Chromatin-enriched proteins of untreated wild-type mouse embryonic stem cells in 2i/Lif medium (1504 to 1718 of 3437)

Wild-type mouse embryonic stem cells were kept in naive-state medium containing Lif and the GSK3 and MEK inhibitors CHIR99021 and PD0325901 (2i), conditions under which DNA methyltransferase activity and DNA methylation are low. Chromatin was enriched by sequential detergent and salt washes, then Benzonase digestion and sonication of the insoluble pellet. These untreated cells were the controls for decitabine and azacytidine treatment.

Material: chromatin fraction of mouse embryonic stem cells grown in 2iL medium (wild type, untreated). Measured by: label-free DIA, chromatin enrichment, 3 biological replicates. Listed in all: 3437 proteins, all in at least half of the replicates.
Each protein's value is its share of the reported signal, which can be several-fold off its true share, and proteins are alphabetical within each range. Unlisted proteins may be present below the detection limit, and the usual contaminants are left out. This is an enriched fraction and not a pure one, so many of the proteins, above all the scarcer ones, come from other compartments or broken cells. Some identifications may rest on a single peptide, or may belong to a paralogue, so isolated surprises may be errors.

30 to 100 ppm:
ATP synthase F(0) complex subunit f, mitochondrial (Atp5mf): annotated in: mitochondrion; Chromobox protein homolog 2 (Cbx2): annotated in: nucleus and chromosome; Cell division control protein 42 homolog (Cdc42): annotated in: cell membrane and midbody; Centromere protein S (Cenps): annotated in: nucleus and chromosome; Protein CIP2A (Cip2a): annotated in: cytoplasm and chromosome; Procollagen galactosyltransferase 1 (Colgalt1): annotated in: endoplasmic reticulum; Deleted in azoospermia-like (Dazl): annotated in: cytoplasm; ATP-dependent RNA helicase DDX1 (Ddx1): annotated in: nucleus and cytoplasm; Peroxisomal 2,4-dienoyl-CoA reductase [(3E)-enoyl-CoA-producing] (Decr2): annotated in: peroxisome; Disks large homolog 5 (Dlg5): annotated in: cell junction and cell membrane; Deoxynucleotidyltransferase terminal-interacting protein 1 (Dnttip1): annotated in: nucleus; ETS-related transcription factor Elf-2 (Elf2): annotated in: nucleus; Elongator complex protein 2 (Elp2): annotated in: cytoplasm and nucleus; F-box only protein 15 (Fbxo15); F-box only protein 38 (Fbxo38): annotated in: cytoplasm and cytosol; GMP synthase [glutamine-hydrolyzing] (Gmps): annotated in: cytoplasm and cytosol; Intraflagellar transport protein 74 homolog (Ift74): annotated in: cell projection and cilium; Inositol-trisphosphate 3-kinase A (Itpka): annotated in: cytoplasm and cytoskeleton; Cytosol aminopeptidase (Lap3): annotated in: cytoplasm; Nuclear receptor corepressor 1 (Ncor1): annotated in: nucleus; Protein NPAT (Npat): annotated in: nucleus; FMR1-interacting protein NUFIP1 (Nufip1): annotated in: nucleus; Nucleolar and spindle-associated protein 1 (Nusap1): annotated in: cytoplasm and nucleus; Obg-like ATPase 1 (Ola1): annotated in: cytoplasm and nucleus; Mitochondrial inner membrane protein OXA1L (Oxa1l): annotated in: mitochondrion; PALM2-AKAP2 fusion protein (Pakap): annotated in: apical cell membrane; PHD finger protein 11 (Phf11): annotated in: nucleus.
Proline-rich protein 14 (Prr14): annotated in: chromosome and nucleus; E3 ubiquitin-protein ligase RAD18 (Rad18): annotated in: nucleus and cytoplasm; E3 ubiquitin-protein ligase RNF169 (Rnf169): annotated in: chromosome and nucleus; Small COPII coat GTPase SAR1A (Sar1a): annotated in: endoplasmic reticulum and Golgi; Neutral amino acid transporter B(0) (Slc1a5): annotated in: cell membrane and melanosome; Mitochondrial 2-oxoglutarate/malate carrier protein (Slc25a11): annotated in: mitochondrion; Tubulin-folding cofactor B (Tbcb): annotated in: cytoplasm and cytoskeleton; Transcription factor AP-2, gamma (Tfap2c); Trimethylguanosine synthase (Tgs1): annotated in: cytoplasm and nucleus; Transportin-2 (Tnpo2): annotated in: cytoplasm and nucleus; Titin (Ttn): annotated in: cytoplasm and nucleus; Ubiquitin-like modifier-activating enzyme 1 (Uba1): annotated in: cytoplasm and mitochondrion; Uridine 5'-monophosphate synthase (Umps); Ubiquitin carboxyl-terminal hydrolase 5 (Usp5): annotated in: cytoplasm and stress granule; Wings apart-like protein homolog (Wapl): annotated in: nucleus and chromosome; Zinc finger and BTB domain-containing protein 43 (Zbtb43): annotated in: nucleus; Zinc finger protein 263 (Znf263): annotated in: nucleus.

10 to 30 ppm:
Aconitate hydratase, mitochondrial (Aco2): annotated in: mitochondrion; A-kinase anchor protein 8-like (Akap8l): annotated in: nucleus and pml body; Delta-1-pyrroline-5-carboxylate synthase (Aldh18a1): annotated in: mitochondrion; Aldehyde dehydrogenase, mitochondrial (Aldh2): annotated in: mitochondrion; Aminomethyltransferase, mitochondrial (Amt): annotated in: mitochondrion; Aprataxin and PNK-like factor (Aplf): annotated in: nucleus and chromosome; Adenine phosphoribosyltransferase (Aprt): annotated in: cytoplasm; Rho GTPase-activating protein 11A (Arhgap11a): annotated in: nucleus; Rho GTPase activating protein 21 (Arhgap21); Rho GTPase-activating protein 42 (Arhgap42); AT-rich interactive domain-containing protein 3A (Arid3a): annotated in: nucleus and cytoplasm; AT-rich interactive domain-containing protein 3B (Arid3b): annotated in: nucleus; Actin-related protein 2/3 complex subunit 1A (Arpc1a): annotated in: cytoplasm and cytoskeleton; Abnormal spindle-like microcephaly-associated protein homolog (Aspm): annotated in: cytoplasm and cytoskeleton; Sodium/potassium-transporting ATPase subunit alpha-1 (Atp1a1): annotated in: cell membrane and basolateral cell membrane; ATP synthase F(1) complex subunit gamma, mitochondrial (Atp5f1c): annotated in: mitochondrion; Large proline-rich protein BAG6 (Bag6): annotated in: cytoplasm and cytosol; BCL-6 corepressor (Bcor): annotated in: nucleus.
BRD4-interacting chromatin-remodeling complex-associated protein-like (Bicral); BRI3-binding protein (Bri3bp): annotated in: mitochondrion; eIF5-mimic protein 2 (Bzw1); Calreticulin (Calr): annotated in: endoplasmic reticulum and cytoplasm; Calumenin (Calu): annotated in: endoplasmic reticulum and Golgi; Cullin-associated NEDD8-dissociated protein 1 (Cand1): annotated in: cytoplasm and nucleus; E3 ubiquitin-protein ligase Hakai (Cbll1): annotated in: nucleus and nucleoplasm; Cyclin-A2 (Ccna2): annotated in: nucleus and cytoplasm; T-complex protein 1 subunit eta (Cct7): annotated in: cytoplasm; Centrosomal protein of 152 kDa (Cep152): annotated in: cytoplasm and cytoskeleton; Centrosomal protein 192 (Cep192); Centrosomal protein of 57 kDa (Cep57): annotated in: nucleus and cytoplasm; Charged multivesicular body protein 4c (Chmp4c): annotated in: cytoplasm and cytosol; Chromosome transmission fidelity protein 18 homolog (Chtf18): annotated in: nucleus; CLIP-associating protein 2 (Clasp2): annotated in: cytoplasm and cytoskeleton; CCR4-NOT transcription complex subunit 1 (Cnot1): annotated in: cytoplasm and p-body; CST complex subunit CTC1 (Ctc1): annotated in: nucleus and chromosome; Cullin-5 (Cul5): annotated in: nucleus.
Cytohesin-3 (Cyth3/Cyth2/Cyth1): annotated in: cytoplasm and cytosol; Dephospho-CoA kinase domain-containing protein (Dcakd); DEP domain-containing protein 1B (Depdc1b); Probable ATP-dependent RNA helicase DHX34 (Dhx34); ATP-dependent DNA/RNA helicase DHX36 (Dhx36): annotated in: nucleus and cytoplasm; DnaJ homolog subfamily C member 21 (Dnajc21): annotated in: cytoplasm and nucleus; Developmentally-regulated GTP-binding protein 2 (Drg2): annotated in: nucleus and cytoplasm; Desmoglein-2 (Dsg2): annotated in: cell membrane and cell junction; Eukaryotic translation initiation factor 1A (Eif1a): annotated in: cytoplasm; Eukaryotic translation initiation factor 4 gamma 1 (Eif4g1): annotated in: cytoplasm and nucleus; Enhancer of polycomb homolog 1 (Epc1): annotated in: nucleus and cytoplasm; Enhancer of polycomb homolog 2 (Epc2): annotated in: nucleus; EPM2A-interacting protein 1 (Epm2aip1): annotated in: endoplasmic reticulum; N-acetyltransferase ESCO1 (Esco1): annotated in: nucleus and chromosome; RNA-binding protein EWS (Ewsr1): annotated in: nucleus and cytoplasm; Protein FAM171A2 (Fam171a2): annotated in: membrane; Fatty acid synthase (Fasn): annotated in: cytoplasm and melanosome; F-box/LRR-repeat protein 19 (Fbxl19).
Far upstream element-binding protein 1 (Fubp1): annotated in: nucleus; Gamma-aminobutyric acid receptor-associated protein-like 2 (Gabarapl2): annotated in: cytoplasmic vesicle and autophagosome; Predicted gene 14399 (Gm14399); GTP-binding protein 1 (Gtpbp1): annotated in: cytoplasm; Serine/threonine-protein kinase haspin (Haspin): annotated in: nucleus and chromosome; Host cell factor 2 (Hcfc2): annotated in: cytoplasm and nucleus; Hexokinase-1 (Hk1): annotated in: mitochondrion and cytoplasm; High mobility group protein B1 (Hmgb1): annotated in: nucleus and cytoplasm; Histone PARylation factor 1 (Hpf1): annotated in: chromosome and nucleus; Very-long-chain 3-oxoacyl-CoA reductase (Hsd17b12): annotated in: endoplasmic reticulum; Heat shock factor 2-binding protein (Hsf2bp): annotated in: cytoplasm and chromosome; Isoleucine--tRNA ligase, cytoplasmic (Iars1): annotated in: cytoplasm and cytosol; Inhibitor of Bruton tyrosine kinase (Ibtk): annotated in: cytoplasm and membrane; Little elongation complex subunit 2 (Ice2): annotated in: nucleus; Integrator complex subunit 10 (Ints10): annotated in: nucleus; Integrator complex subunit 4 (Ints4): annotated in: nucleus and cytoplasm; Integrator complex subunit 7 (Ints7): annotated in: nucleus and chromosome; Importin-4 (Ipo4): annotated in: cytoplasm and nucleus.
Probable JmjC domain-containing histone demethylation protein 2C (Jmjd1c): annotated in: nucleus; Histone acetyltransferase KAT6A (Kat6a): annotated in: nucleus and nucleolus; Histone acetyltransferase KAT8 (Kat8): annotated in: nucleus and chromosome; Lysine-specific demethylase 3B (Kdm3b): annotated in: nucleus; Lysine-specific demethylase 6B (Kdm6b): annotated in: nucleus; Krueppel-like factor 3 (Klf3): annotated in: nucleus; La-related protein 4 (Larp4): annotated in: cytoplasm and stress granule; Ligand dependent nuclear receptor corepressor (Lcor); Leukocyte receptor cluster member 8 homolog (Leng8); DNA ligase 1 (Lig1): annotated in: nucleus; U6 snRNA-associated Sm-like protein LSm2 (Lsm2): annotated in: nucleus; Melanoma-associated antigen B16 (Mageb16); Microtubule-associated protein 1S (Map1s): annotated in: nucleus and cytoplasm; Mitogen-activated protein kinase kinase kinase kinase 4 (Map4k4): annotated in: cytoplasm; MAP/microtubule affinity-regulating kinase 3 (Mark3): annotated in: cell membrane and cell projection; Methionine--tRNA ligase, cytoplasmic (Mars1): annotated in: cytoplasm and cytosol; Malate dehydrogenase, cytoplasmic (Mdh1): annotated in: cytoplasm and cytosol; Mesoderm-specific transcript protein (Mest): annotated in: endoplasmic reticulum.
M-phase phosphoprotein 6 (Mphosph6): annotated in: nucleus and nucleolus; E3 ubiquitin-protein ligase MSL2 (Msl2): annotated in: nucleus and chromosome; Mdm2-binding protein (Mtbp); C-1-tetrahydrofolate synthase, cytoplasmic (Mthfd1): annotated in: cytoplasm; Poly(A) RNA polymerase, mitochondrial (Mtpap): annotated in: cytoplasm and mitochondrion; Unconventional myosin-XIX (Myo19): annotated in: mitochondrion and cytoplasm; Myosin-IIIb (Myo3b): annotated in: cytoplasm and cytoskeleton; NEDD4-binding protein 3 (N4bp3): annotated in: cytoplasmic vesicle and cell projection; Nucleosome assembly protein 1-like 1 (Nap1l1): annotated in: nucleus and cytoplasm; Nuclear envelope integral membrane protein 1 (Nemp1): annotated in: nucleus; Nuclear receptor subfamily 5 group A member 2 (Nr5a2): annotated in: nucleus and chromosome; 2-oxoglutarate dehydrogenase complex component E1 (Ogdh): annotated in: mitochondrion and nucleus; PAX-interacting protein 1 (Paxip1): annotated in: nucleus and chromosome; Protein disulfide-isomerase A5 (Pdia5): annotated in: endoplasmic reticulum; Phosphoribosylformylglycinamidine synthase (Pfas): annotated in: cytoplasm; ATP-dependent 6-phosphofructokinase, platelet type (Pfkp): annotated in: cytoplasm; Prohibitin 1 (Phb1): annotated in: mitochondrion and nucleus; PHD finger protein 12 (Phf12): annotated in: nucleus.
PHD finger protein 23 (Phf23): annotated in: nucleus and cytoplasm; E3 SUMO-protein ligase PIAS4 (Pias4): annotated in: nucleus and pml body; Progesterone immunomodulatory binding factor 1 (Pibf1); Protein PML (Pml): annotated in: nucleus and nucleoplasm; DNA-directed RNA polymerase III subunit RPC5 (Polr3e): annotated in: nucleus; Ribonuclease P/MRP protein subunit POP5 (Pop5): annotated in: nucleus and nucleolus; Peptidyl-prolyl cis-trans isomerase E (Ppie): annotated in: nucleus; Serine/threonine-protein phosphatase 2A 56 kDa regulatory subunit gamma isoform (Ppp2r5c): annotated in: nucleus and chromosome; PR domain zinc finger protein 15 (Prdm15): annotated in: nucleus; Guanine nucleotide-exchange factor SEC12 (Preb): annotated in: endoplasmic reticulum and nucleus; Proteasome subunit beta type-2 (Psmb2): annotated in: cytoplasm and nucleus; 26S proteasome regulatory subunit 8 (Psmc5): annotated in: cytoplasm and nucleus; 26S proteasome non-ATPase regulatory subunit 12 (Psmd12); 26S proteasome non-ATPase regulatory subunit 13 (Psmd13); 26S proteasome non-ATPase regulatory subunit 14 (Psmd14); Transcriptional regulator protein Pur-beta (Purb): annotated in: nucleus; Rab11 family-interacting protein 5 (Rab11fip5): annotated in: cytoplasm and recycling endosome membrane; Ankycorbin (Rai14): annotated in: cytoplasm and cytoskeleton.
Putative RNA-binding protein 15B (Rbm15b): annotated in: nucleus and nucleoplasm; RNA-binding protein 7 (Rbm7): annotated in: nucleus and nucleoplasm; REST corepressor 1 (Rcor1): annotated in: nucleus; E3 ubiquitin-protein ligase RNF6 (Rnf6): annotated in: nucleus and cytoplasm; Ribonuclease P protein subunit p25 (Rpp25): annotated in: nucleus and nucleolus; Scm-like with four MBT domains protein 2 (Sfmbt2): annotated in: nucleus; Splicing factor, suppressor of white-apricot homolog (Sfswap): annotated in: nucleus; SH3KBP1-binding protein 1 (Shkbp1): annotated in: lysosome; E3 ubiquitin-protein ligase SHPRH (Shprh); Signal-induced proliferation-associated 1-like protein 2 (Sipa1l2); Mothers against decapentaplegic homolog 2 (Smad2): annotated in: cytoplasm and nucleus; Small nuclear ribonucleoprotein-associated protein B (Snrpb): annotated in: cytoplasm and cytosol; Beta-2-syntrophin (Sntb2): annotated in: membrane and cytoplasmic vesicle; Kinetochore protein Spc24 (Spc24): annotated in: nucleus and chromosome; Cytospin-A (Specc1l): annotated in: cytoplasm and cytoskeleton; Translocon-associated protein subunit delta (Ssr4): annotated in: endoplasmic reticulum; STING ER exit protein (Steep1): annotated in: cytoplasm and endoplasmic reticulum; Serine/threonine-protein kinase 38 (Stk38): annotated in: nucleus and cytoplasm.
Transcription initiation factor TFIID subunit 7 (Taf7): annotated in: nucleus; TBC1 domain family member 31 (Tbc1d31): annotated in: cytoplasm and cytoskeleton; Transcription elongation factor A protein 1 (Tcea1): annotated in: nucleus; Transcription factor Dp-1 (Tfdp1): annotated in: nucleus and cytoplasm; Transcription factor E3 (Tfe3): annotated in: cytoplasm and cytosol; Transferrin receptor protein 1 (Tfrc): annotated in: cell membrane and melanosome; Transducin-like enhancer protein 3 (Tle3): annotated in: nucleus; Cellular tumor antigen p53 (Tp53): annotated in: cytoplasm and nucleus; Triosephosphate isomerase (Tpi1): annotated in: cytoplasm; E3 ubiquitin/ISG15 ligase TRIM25 (Trim25): annotated in: cytoplasm and stress granule; Ubiquitin carboxyl-terminal hydrolase 10 (Usp10): annotated in: cytoplasm and nucleus; Ubiquitin carboxyl-terminal hydrolase 54 (Usp54); WW domain-binding protein 11 (Wbp11): annotated in: nucleus and cytoplasm; Exportin-T (Xpot): annotated in: nucleus and cytoplasm; Probable splicing factor YJU2B (Yju2b): annotated in: nucleus; 14-3-3 protein eta (Ywhah): annotated in: cytoplasm; 14-3-3 protein theta (Ywhaq): annotated in: cytoplasm; Zinc finger and BTB domain containing 34 (Zbtb34).
Zinc finger and BTB domain-containing protein 9 (Zbtb9): annotated in: nucleus; Zinc finger CCCH domain-containing protein 3 (Zc3h3): annotated in: nucleus; Zinc finger protein ZIC 3 (Zic3): annotated in: nucleus and cytoplasm; Zinc finger MYM-type protein 5 (Zmym5): annotated in: nucleus; Zinc finger MYND domain-containing protein 11 (Zmynd11): annotated in: nucleus and chromosome; Zinc finger protein 148 (Znf148): annotated in: nucleus; Zinc finger protein 48 (Znf48): annotated in: nucleus; Zinc finger protein 516 (Znf516): annotated in: nucleus; E3 ubiquitin-protein ligase ZNF598 (Znf598): annotated in: cytoplasm and cytosol.